Title: Zymomonas mobilis ZMO0657 (Arginine/ornithine succinyltransferase subunit)

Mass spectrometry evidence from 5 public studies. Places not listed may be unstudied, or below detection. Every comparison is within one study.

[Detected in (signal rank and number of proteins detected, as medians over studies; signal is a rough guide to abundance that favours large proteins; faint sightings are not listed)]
* cultured cells; rank 580 of 1500 (4 studies, 380 to 780)

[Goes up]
* cellobiose-adapted growth vs glucose growth [cell pellets of Zymomonas mobilis ZM4 expressing Caulobacter crescentus glycosyl hydrolase GH3]: 1.8x (n=3)
* minimal vs rich medium, anaerobic, growth phase [Zymomonas mobilis ZM4 cells grown in minimal medium with glucose vs Zymomonas mobilis ZM4 cells grown in rich medium with glucose]: 3.4x (n=3)
* minimal vs rich medium, anaerobic, stationary phase [Zymomonas mobilis ZM4 cells grown in minimal medium with glucose vs Zymomonas mobilis ZM4 cells grown in rich medium with glucose]: 4.1x (n=3)
* 0.3 M ethanol vs untreated minimal medium [Zymomonas mobilis ZM4 cultures grown anaerobically]: 1.8x (n=3)

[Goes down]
* aerobic vs anaerobic growth, rich medium, growth phase [Zymomonas mobilis ZM4 cells grown in rich medium with glucose]: 1.6x (n=3)
* aerobic vs anaerobic growth, rich medium, stationary phase [Zymomonas mobilis ZM4 cells grown in rich medium with glucose]: 1.6x (n=3)
* 50% hydrolysate vs minimal medium [Zymomonas mobilis ZM4 cultures grown anaerobically]: 3.7x (n=3)
* 100% hydrolysate vs minimal medium [Zymomonas mobilis ZM4 cultures grown anaerobically]: 5.5x (n=3)
* 0.15 M isobutanol vs untreated minimal medium [Zymomonas mobilis ZM4 cultures grown anaerobically]: 1.9x (n=4)